Title: ATP synthase E chain (At5g15320) in Arabidopsis thaliana [AT5G15320]

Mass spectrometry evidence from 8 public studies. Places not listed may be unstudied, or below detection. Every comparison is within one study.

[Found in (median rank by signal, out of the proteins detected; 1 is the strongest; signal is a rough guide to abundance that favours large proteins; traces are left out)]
- seed; #1600 of 7800 (1 study)
- root; #2000 of 6600 (3 studies, 400 to 2200)
- whole plant; #2000 of 4900 (3 studies, 1500 to 4600)

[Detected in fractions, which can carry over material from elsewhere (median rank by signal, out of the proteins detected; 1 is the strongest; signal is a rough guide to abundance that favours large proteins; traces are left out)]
- leaf, thylakoid membranes; #480 of 2000 (1 study)

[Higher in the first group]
- Arabidopsis thaliana plants; carbon starvation vs control with carbon, in atg5 knockout: 1.9-fold (n=4)
- Arabidopsis thaliana plants; carbon starvation vs control with carbon, in atg7 knockout: 2.3-fold (n=4)

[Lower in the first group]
- Arabidopsis thaliana Col-0 plants; nitrogen starvation vs control with nitrogen: 5.7-fold (n=4)
- Arabidopsis thaliana plants; nitrogen starvation vs control with nitrogen, in atg7 knockout: 15-fold (n=4)
- Arabidopsis thaliana plants; carbon starvation vs control with carbon, in atg8 nine-gene mutant: 1.8-fold (n=4)
- Arabidopsis thaliana plants; nitrogen starvation vs control with nitrogen, in atg8 nine-gene mutant: 23-fold (n=4)